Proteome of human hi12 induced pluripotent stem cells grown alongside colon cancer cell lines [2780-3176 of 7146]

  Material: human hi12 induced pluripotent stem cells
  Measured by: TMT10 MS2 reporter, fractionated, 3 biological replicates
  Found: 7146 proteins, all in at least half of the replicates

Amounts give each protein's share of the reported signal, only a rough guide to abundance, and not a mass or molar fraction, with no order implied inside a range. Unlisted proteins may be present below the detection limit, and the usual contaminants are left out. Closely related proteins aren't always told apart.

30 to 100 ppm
  AARSD1 (Alanyl-tRNA editing protein Aarsd1)
  AATF (Protein AATF)
  ABT1 (Activator of basal transcription 1)
  ACBD5 (Acyl-CoA-binding domain-containing protein 5)
  ACP1 (Low molecular weight phosphotyrosine protein phosphatase)
  ADNP2 (Activity-dependent neuroprotector homeobox protein 2)
  ADO (2-aminoethanethiol dioxygenase)
  AK1 (Adenylate kinase isoenzyme 1)
  ALAS1 (5-aminolevulinate synthase, non-specific, mitochondrial)
  ANKRD11 (Ankyrin repeat domain-containing protein 11)
  ANKRD28 (Serine/threonine-protein phosphatase 6 regulatory ankyrin repeat subunit A)
  ANKZF1 (tRNA endonuclease ANKZF1)
  ANP32B (Acidic leucine-rich nuclear phosphoprotein 32 family member B)
  AP1B1 (AP-1 complex subunit beta-1)
  ARHGAP18 (Rho GTPase-activating protein 18)
  ARHGAP23 (Rho GTPase-activating protein 23)
  ARHGAP5 (Rho GTPase-activating protein 5)
  ARHGEF16 (Rho guanine nucleotide exchange factor 16)
  ARID3A (AT-rich interactive domain-containing protein 3A)
  ARL6IP4 (ADP-ribosylation factor-like protein 6-interacting protein 4)
  ATAD3A (ATPase family AAA domain-containing protein 3A)
  ATG3 (Ubiquitin-like-conjugating enzyme ATG3)
  ATP11C (Phospholipid-transporting ATPase IG)
  ATP5IF1 (ATPase inhibitor, mitochondrial)
  ATP6V1G1 (V-type proton ATPase subunit G 1)
  ATPAF1 (ATP synthase mitochondrial F1 complex assembly factor 1)
  ATRN (Attractin)
  AUP1 (Lipid droplet-regulating VLDL assembly factor AUP1)
  AURKA (Aurora kinase A)
  AVEN (Cell death regulator Aven)
  B4DLN1 (Mitochondrial dicarboxylate carrier)
  BAIAP2 (BAR/IMD domain-containing adapter protein 2)
  BCL9L (B-cell CLL/lymphoma 9-like protein)
  BEND3 (BEN domain-containing protein 3)
  BIN1 (Myc box-dependent-interacting protein 1)
  BLMH (Bleomycin hydrolase)
  BRD8 (Bromodomain-containing protein 8)
  BRPF3 (Bromodomain and PHD finger-containing protein 3)
  BRWD1 (Bromodomain and WD repeat-containing protein 1)
  C1GALT1 (Glycoprotein-N-acetylgalactosamine 3-beta-galactosyltransferase 1)
  C1orf198 (Uncharacterized protein C1orf198)
  C6orf132 (Uncharacterized protein C6orf132)
  C8orf33 (UPF0488 protein C8orf33)
  C9orf78 (Splicing factor C9orf78)
  CAVIN1 (Caveolae-associated protein 1)
  CCDC117 (Coiled-coil domain-containing protein 117)
  CCDC174 (Coiled-coil domain-containing protein 174)
  CCDC51 (Mitochondrial potassium channel)
  CCDC59 (Thyroid transcription factor 1-associated protein 26)
  CCZ1/CCZ1B (Vacuolar fusion protein CCZ1 homolog)
  CDC23 (Cell division cycle protein 23 homolog)
  CDC27 (Cell division cycle protein 27 homolog)
  CDC34 (Ubiquitin-conjugating enzyme E2 R1)
  CDCA8 (Borealin)
  CDK13 (Cyclin-dependent kinase 13)
  CDK5RAP3 (CDK5 regulatory subunit-associated protein 3)
  CDKN2AIP (CDKN2A-interacting protein)
  CDKN2AIPNL (CDKN2AIP N-terminal-like protein)
  CHEK2 (Serine/threonine-protein kinase Chk2)
  CHMP1A (Charged multivesicular body protein 1a)
  CHP1 (Calcineurin B homologous protein 1)
  CLSPN (Claspin)
  CLTB (Clathrin light chain B)
  CMSS1 (Protein CMSS1)
  CNOT11 (CCR4-NOT transcription complex subunit 11)
  COLGALT1 (Procollagen galactosyltransferase 1)
  COQ8B (Atypical kinase COQ8B, mitochondrial)
  COX6B1 (Cytochrome c oxidase subunit 6B1)
  CPOX (Oxygen-dependent coproporphyrinogen-III oxidase, mitochondrial)
  CPS1 (Carbamoyl-phosphate synthase [ammonia], mitochondrial)
  CRBN (Protein cereblon)
  CRELD2 (Protein disulfide isomerase CRELD2)
  CSTF2 (Cleavage stimulation factor subunit 2)
  CTDSPL2 (CTD small phosphatase-like protein 2)
  CTTNBP2 (Cortactin-binding protein 2)
  CZIB (CXXC motif containing zinc binding protein)
  DBR1 (Lariat debranching enzyme)
  DBT (Lipoamide acyltransferase component of branched-chain alpha-keto acid dehydrogenase complex, mitochondrial)
  DCAF15 (DDB1- and CUL4-associated factor 15)
  DCAF7 (DDB1- and CUL4-associated factor 7)
  DDRGK1 (DDRGK domain-containing protein 1)
  DDX51 (ATP-dependent RNA helicase DDX51)
  DENR (Density-regulated protein)
  DLST (Dihydrolipoyllysine-residue succinyltransferase component of 2-oxoglutarate dehydrogenase complex, mitochondrial)
  DNAJC21 (DnaJ homolog subfamily C member 21)
  DNMBP (Dynamin-binding protein)
  DPCD (Protein DPCD)
  DPP9 (Dipeptidyl peptidase 9)
  DTD1 (D-aminoacyl-tRNA deacylase 1)
  DVL2 (Segment polarity protein dishevelled homolog DVL-2)
  EIF2B5 (Translation initiation factor eIF2B subunit epsilon)
  EIF3M (Eukaryotic translation initiation factor 3 subunit M)
  EIF4E (Eukaryotic translation initiation factor 4E)
  ELMO2 (Engulfment and cell motility protein 2)
  ELOVL5 (Very long chain fatty acid elongase 5)
  ERBIN (Erbin)
  ERGIC3 (Endoplasmic reticulum-Golgi intermediate compartment protein 3)
  EXD2 (Exonuclease 3'-5' domain-containing protein 2)
  EXO1 (Exonuclease 1)
  EXOC2 (Exocyst complex component 2)
  EXOSC8 (Exosome complex component RRP43)
  EZH2 (Histone-lysine N-methyltransferase EZH2)
  FBLN1 (Fibulin-1)
  FBXO5 (F-box only protein 5)
  FCHO2 (F-BAR domain only protein 2)
  FKBP1A (Peptidyl-prolyl cis-trans isomerase FKBP1A)
  FOXK1 (Forkhead box protein K1)
  FOXO1 (Forkhead box protein O1)
  FOXRED1 (FAD-dependent oxidoreductase domain-containing protein 1)
  FSD1 (Fibronectin type III and SPRY domain-containing protein 1)
  GABPA (GA-binding protein alpha chain)
  GALK1 (Galactokinase)
  GATAD2B (Transcriptional repressor p66-beta)
  GBE1 (1,4-alpha-glucan-branching enzyme)
  GCDH (Glutaryl-CoA dehydrogenase, mitochondrial)
  GCFC2 (Intron Large complex component GCFC2)
  GET4 (Golgi to ER traffic protein 4 homolog)
  GGA3 (ADP-ribosylation factor-binding protein GGA3)
  GLS (Glutaminase kidney isoform, mitochondrial)
  GMNN (Geminin)
  GNB4 (Guanine nucleotide-binding protein subunit beta-4)
  GNL1 (Guanine nucleotide-binding protein-like 1)
  GOPC (Golgi-associated PDZ and coiled-coil motif-containing protein)
  GORASP2 (Golgi reassembly-stacking protein 2)
  GOSR1 (Golgi SNAP receptor complex member 1)
  GRN (Progranulin)
  GRWD1 (Glutamate-rich WD repeat-containing protein 1)
  GSK3B (Glycogen synthase kinase-3 beta)
  GSN (Gelsolin)
  GSTCD (Glutathione S-transferase C-terminal domain-containing protein)
  HAUS3 (HAUS augmin-like complex subunit 3)
  HAUS5 (HAUS augmin-like complex subunit 5)
  HDGFL3 (Hepatoma-derived growth factor-related protein 3)
  HELZ (Probable helicase with zinc finger domain)
  HMOX1 (Heme oxygenase 1)
  HSPBP1 (Hsp70-binding protein 1)
  HTATIP2 (Protein HTATIP2)
  IDH3A (Isocitrate dehydrogenase [NAD] subunit alpha, mitochondrial)
  IFT140 (Intraflagellar transport protein 140 homolog)
  IFT74 (Intraflagellar transport protein 74 homolog)
  IGBP1 (Immunoglobulin-binding protein 1)
  IGF1R (Insulin-like growth factor 1 receptor)
  ISY1 (Pre-mRNA-splicing factor ISY1 homolog)
  ITM2C (Integral membrane protein 2C)
  ITSN2 (Intersectin-2)
  JMY (Junction-mediating and -regulatory protein)
  KIAA1217 (Sickle tail protein homolog)
  KIF13A (Kinesin-like protein KIF13A)
  KMT2D (Histone-lysine N-methyltransferase 2D)
  KPNA4 (Importin subunit alpha-3)
  LEO1 (RNA polymerase-associated protein LEO1)
  LRWD1 (Leucine-rich repeat and WD repeat-containing protein 1)
  M6PR (Cation-dependent mannose-6-phosphate receptor)
  MAD2L2 (Mitotic spindle assembly checkpoint protein MAD2B)
  MAGT1 (Dolichyl-diphosphooligosaccharide--protein glycosyltransferase subunit MAGT1)
  MAIP1 (m-AAA protease-interacting protein 1, mitochondrial)
  MAN2A1 (Alpha-mannosidase 2)
  MAP2K7 (Dual specificity mitogen-activated protein kinase kinase 7)
  MAP3K7 (Mitogen-activated protein kinase kinase kinase 7)
  MAPK1 (Mitogen-activated protein kinase 1)
  MBD3 (Methyl-CpG-binding domain protein 3)
  MBTD1 (MBT domain-containing protein 1)
  MCAM (Cell surface glycoprotein MUC18)
  MECP2 (Methyl-CpG-binding protein 2)
  MED12 (Mediator of RNA polymerase II transcription subunit 12)
  MED30 (Mediator of RNA polymerase II transcription subunit 30)
  MIX23 (Protein MIX23)
  MLEC (Malectin)
  MLF2 (Myeloid leukemia factor 2)
  MORC2 (ATPase MORC2)
  MPHOSPH6 (M-phase phosphoprotein 6)
  MPHOSPH8 (M-phase phosphoprotein 8)
  MRPL21 (Large ribosomal subunit protein bL21m)
  MRPL43 (Large ribosomal subunit protein mL43)
  MRPL44 (Large ribosomal subunit protein mL44)
  MRPL49 (Large ribosomal subunit protein mL49)
  MRPL58 (Large ribosomal subunit protein mL62)
  MRPS18A (Large ribosomal subunit protein mL66)
  MRPS26 (Small ribosomal subunit protein mS26)
  MRPS30 (Large ribosomal subunit protein mL65)
  MRS2 (Magnesium transporter MRS2 homolog, mitochondrial)
  MSH3 (DNA mismatch repair protein Msh3)
  MSTO1 (Protein misato homolog 1)
  MTERF3 (Transcription termination factor 3, mitochondrial)
  MTMR2 (Phosphatidylinositol-3,5-bisphosphate 3-phosphatase MTMR2)
  NARS2 (Asparaginyl-tRNA synthetase)
  NCOA2 (Nuclear receptor coactivator 2)
  NDUFAF7 (Protein arginine methyltransferase NDUFAF7, mitochondrial)
  NDUFB6 (NADH dehydrogenase [ubiquinone] 1 beta subcomplex subunit 6)
  NEK9 (Serine/threonine-protein kinase Nek9)
  NELFCD (Negative elongation factor C/D)
  NFKB2 (Nuclear factor NF-kappa-B p100 subunit)
  NFYC (Nuclear transcription factor Y subunit gamma)
  NHLRC2 (NHL repeat-containing protein 2)
  NID1 (Nidogen-1)
  NISCH (Nischarin)
  NLE1 (Notchless protein homolog 1)
  NOSIP (Nitric oxide synthase-interacting protein)
  NOVA2 (RNA-binding protein Nova-2)
  NR2F6 (Nuclear receptor subfamily 2 group F member 6)
  NRBF2 (Nuclear receptor-binding factor 2)
  NSMCE1 (Non-structural maintenance of chromosomes element 1 homolog)
  NT5C3A (Cytosolic 5'-nucleotidase 3A)
  OCIAD1 (OCIA domain-containing protein 1)
  OCLN (Occludin)
  ORC5 (Origin recognition complex subunit 5)
  OTUB1 (Ubiquitin thioesterase OTUB1)
  OTUD7B (OTU domain-containing protein 7B)
  PAAF1 (Proteasomal ATPase-associated factor 1)
  PACS1 (Phosphofurin acidic cluster sorting protein 1)
  PAFAH1B3 (Platelet-activating factor acetylhydrolase IB subunit alpha1)
  PALLD (Palladin)
  PALS1 (Protein PALS1)
  PANK2 (Pantothenate kinase 2, mitochondrial)
  PAPSS2 (Bifunctional 3'-phosphoadenosine 5'-phosphosulfate synthase 2)
  PCBP1 (Poly(rC)-binding protein 1)
  PDCD5 (Programmed cell death protein 5)
  PDCL (Phosducin-like protein)
  PDCL3 (Phosducin-like protein 3)
  PDE12 (2',5'-phosphodiesterase 12)
  PDE5A (cGMP-specific 3',5'-cyclic phosphodiesterase)
  PDIA5 (Protein disulfide-isomerase A5)
  PDLIM4 (PDZ and LIM domain protein 4)
  PEG10 (Retrotransposon-derived protein PEG10)
  PELO (Protein pelota homolog)
  PEX1 (Peroxisomal ATPase PEX1)
  PHPT1 (14 kDa phosphohistidine phosphatase)
  PHRF1 (PHD and RING finger domain-containing protein 1)
  PIMREG (Protein PIMREG)
  PIP4K2A (Phosphatidylinositol 5-phosphate 4-kinase type-2 alpha)
  PIR (Pirin)
  PITHD1 (PITH domain-containing protein 1)
  PITPNA (Phosphatidylinositol transfer protein alpha isoform)
  PKP3 (Plakophilin-3)
  PLOD2 (Procollagen-lysine,2-oxoglutarate 5-dioxygenase 2)
  PLOD3 (Multifunctional procollagen lysine hydroxylase and glycosyltransferase LH3)
  PLS1 (Plastin-1)
  PLXNA1 (Plexin-A1)
  POLA2 (DNA polymerase alpha subunit B)
  POLDIP2 (Polymerase delta-interacting protein 2)
  POLR2C (DNA-directed RNA polymerase II subunit RPB3)
  POLR3D (DNA-directed RNA polymerase III subunit RPC4)
  POLR3G (DNA-directed RNA polymerase III subunit RPC7)
  POM121 (Nuclear envelope pore membrane protein POM 121)
  PPIL2 (RING-type E3 ubiquitin-protein ligase PPIL2)
  PPP1R13L (RelA-associated inhibitor)
  PPP1R21 (Protein phosphatase 1 regulatory subunit 21)
  PRELID1 (PRELI domain-containing protein 1, mitochondrial)
  PRMT3 (Protein arginine N-methyltransferase 3)
  PRRC1 (Protein PRRC1)
  PSMB4 (Proteasome subunit beta type-4)
  PSMG1 (Proteasome assembly chaperone 1)
  PTGFRN (Prostaglandin F2 receptor negative regulator)
  PTPA (Serine/threonine-protein phosphatase 2A activator)
  PYCARD (Apoptosis-associated speck-like protein containing a CARD)
  QSOX2 (Sulfhydryl oxidase 2)
  RABGAP1L (Rab GTPase-activating protein 1-like, isoform 10)
  RABGEF1 (Rab5 GDP/GTP exchange factor)
  RAD54B (DNA repair and recombination protein RAD54B)
  RASA2 (Ras GTPase-activating protein 2)
  RBM33 (RNA-binding protein 33)
  RBMXL1 (RNA binding motif protein, X-linked-like-1)
  RCC1 (Regulator of chromosome condensation)
  REEP5 (Receptor expression-enhancing protein 5)
  RHEB (GTP-binding protein Rheb)
  RHOA (Transforming protein RhoA)
  RHPN2/RHPN2P1 (Rhophilin-2)
  RICTOR (Rapamycin-insensitive companion of mTOR)
  RIMOC1 (RAB7A-interacting MON1-CCZ1 complex subunit 1)
  RNASEH2A (Ribonuclease H2 subunit A)
  RNF2 (E3 ubiquitin-protein ligase RING2)
  RPA2 (Replication protein A 32 kDa subunit)
  RPL27A (Large ribosomal subunit protein uL15)
  RPP30 (Ribonuclease P protein subunit p30)
  RPP38 (Ribonuclease P protein subunit p38)
  RPRD1A (Regulation of nuclear pre-mRNA domain-containing protein 1A)
  RPS26/RPS26P11 (Small ribosomal subunit protein eS26)
  RPS27L (Ribosomal protein eS27-like)
  RPS29 (Small ribosomal subunit protein uS14)
  RRM2B (Ribonucleoside-diphosphate reductase subunit M2 B)
  RSBN1 (Lysine-specific demethylase 9)
  RTCA (RNA 3'-terminal phosphate cyclase)
  S100A10 (Protein S100-A10)
  S100A11 (Protein S100-A11)
  SACS (Sacsin)
  SAP130 (Histone deacetylase complex subunit SAP130)
  SAP30BP (SAP30-binding protein)
  SCARB2 (Lysosome membrane protein 2)
  SEC22B (Vesicle-trafficking protein SEC22b)
  SEC24B (Protein transport protein Sec24B)
  SELENOS (Selenoprotein S)
  SEPHS1 (Selenide, water dikinase 1)
  SERF2 (Small EDRK-rich factor 2)
  SESTD1 (SEC14 domain and spectrin repeat-containing protein 1)
  SETD1A (Histone-lysine N-methyltransferase SETD1A)
  SETMAR (Histone-lysine N-methyltransferase SETMAR)
  SFRP2 (Secreted frizzled-related protein 2)
  SH3GLB1 (Endophilin-B1)
  SHANK2 (SH3 and multiple ankyrin repeat domains protein 2)
  SHC1 (SHC-transforming protein 1)
  SKA2 (Spindle and kinetochore-associated protein 2)
  SKIC8 (Superkiller complex protein 8)
  SLC19A1 (Reduced folate transporter)
  SLC25A11 (Mitochondrial 2-oxoglutarate/malate carrier protein)
  SLC39A14 (Metal cation symporter ZIP14)
  SLC4A2 (Anion exchange protein 2)
  SMN1 (Survival motor neuron protein)
  SNRPD3 (Small nuclear ribonucleoprotein Sm D3)
  SNRPF (Small nuclear ribonucleoprotein F)
  SNRPG/SNRPGP15 (Small nuclear ribonucleoprotein G)
  SNTB2 (Beta-2-syntrophin)
  SNX4 (Sorting nexin-4)
  SPAG7 (Sperm-associated antigen 7)
  SPAST (Spastin)
  SPRYD4 (SPRY domain-containing protein 4)
  SPTY2D1 (Protein SPT2 homolog)
  SQLE (Squalene monooxygenase)
  SREK1 (Splicing regulatory glutamine/lysine-rich protein 1)
  SRM (Spermidine synthase)
  SRPRB (Signal recognition particle receptor subunit beta)
  STARD7 (StAR-related lipid transfer protein 7, mitochondrial)
  STK38L (Serine/threonine-protein kinase 38-like)
  SUMO1 (Small ubiquitin-related modifier 1)
  SUPV3L1 (ATP-dependent RNA helicase SUPV3L1, mitochondrial)
  SVIL (Supervillin)
  TAB1 (TGF-beta-activated kinase 1 and MAP3K7-binding protein 1)
  TACC1 (Transforming acidic coiled-coil-containing protein 1)
  TAF4 (Transcription initiation factor TFIID subunit 4)
  TAF5 (Transcription initiation factor TFIID subunit 5)
  TARBP2 (RISC-loading complex subunit TARBP2)
  TASOR2 (Protein TASOR 2)
  TCF12 (Transcription factor 12)
  TCF3 (Transcription factor E2-alpha)
  TDRKH (Tudor and KH domain-containing protein)
  TENT4B (Terminal nucleotidyltransferase 4B)
  THADA (tRNA (32-2'-O)-methyltransferase regulator THADA)
  THBS1 (Thrombospondin-1)
  TIPIN (TIMELESS-interacting protein)
  TIPRL (TIP41-like protein)
  TM9SF2 (Transmembrane 9 superfamily member 2)
  TMA7 (Translation machinery-associated protein 7)
  TMED2 (Transmembrane emp24 domain-containing protein 2)
  TMX3 (Protein disulfide-isomerase TMX3)
  TOM1 (Target of Myb1 membrane trafficking protein)
  TOX4 (TOX high mobility group box family member 4)
  TPMT (Thiopurine S-methyltransferase)
  TRABD (TraB domain-containing protein)
  TRIM21 (E3 ubiquitin-protein ligase TRIM21)
  TRIM22 (E3 ubiquitin-protein ligase TRIM22)
  TRIM26 (Tripartite motif-containing protein 26)
  TRIM65 (E3 ubiquitin-protein ligase TRIM65)
  TRUB1 (Pseudouridylate synthase TRUB1)
  TSC22D1 (TSC22 domain family protein 1)
  TUT1 (Speckle targeted PIP5K1A-regulated poly(A) polymerase)
  TXNDC17 (Thioredoxin domain-containing protein 17)
  TXNDC9 (Thioredoxin domain-containing protein 9)
  TYW5 (tRNA wybutosine-synthesizing protein 5)
  UBL5 (Ubiquitin-like protein 5)
  UBL7 (Ubiquitin-like protein 7)
  UFD1 (Ubiquitin recognition factor in ER-associated degradation protein 1)
  UQCRFS1/UQCRFS1P1 (Cytochrome b-c1 complex subunit Rieske, mitochondrial)
  UQCRQ (Cytochrome b-c1 complex subunit 8)
  URB1 (Nucleolar pre-ribosomal-associated protein 1)
  UROD (Uroporphyrinogen decarboxylase)
  USP34 (Ubiquitin carboxyl-terminal hydrolase 34)
  USP4 (Ubiquitin carboxyl-terminal hydrolase 4)
  UTP11 (Probable U3 small nucleolar RNA-associated protein 11)
  UTP25 (U3 small nucleolar RNA-associated protein 25 homolog)
  VPS11 (Vacuolar protein sorting-associated protein 11 homolog)
  VPS13A (Intermembrane lipid transfer protein VPS13A)
  VPS18 (Vacuolar protein sorting-associated protein 18 homolog)
  VPS36 (Vacuolar protein-sorting-associated protein 36)
  WDR26 (WD repeat-containing protein 26)
  WDR4 (tRNA (guanine-N(7)-)-methyltransferase non-catalytic subunit WDR4)
  WDR5 (WD repeat-containing protein 5)
  WDR74 (WD repeat-containing protein 74)
  WDR77 (Methylosome protein WDR77)
  WDR82 (WD repeat-containing protein 82)
  WIPF2 (WAS/WASL-interacting protein family member 2)
  WNK3 (Serine/threonine-protein kinase WNK3)
  XPC (DNA repair protein complementing XP-C cells)
  XPOT (Exportin-T)
  XRCC4 (DNA repair protein XRCC4)
  YAP1 (Transcriptional coactivator YAP1)
  YBX3 (Y-box-binding protein 3)
  YEATS4 (YEATS domain-containing protein 4)
  YTHDF3 (YTH domain-containing family protein 3)
  ZFAND6 (AN1-type zinc finger protein 6)
  ZFYVE21 (Zinc finger FYVE domain-containing protein 21)
  ZHX2 (Zinc fingers and homeoboxes protein 2)
  ZMAT2 (Zinc finger matrin-type protein 2)
  ZMYM1 (Zinc finger MYM-type protein 1)
  ZNF280C (Zinc finger protein 280C)
  ZNF318 (Zinc finger protein 318)
  ZNF451 (E3 SUMO-protein ligase ZNF451)
  ZNF644 (Zinc finger protein 644)
  ZWINT (Outer kinetochore KNL1 complex subunit ZWINT)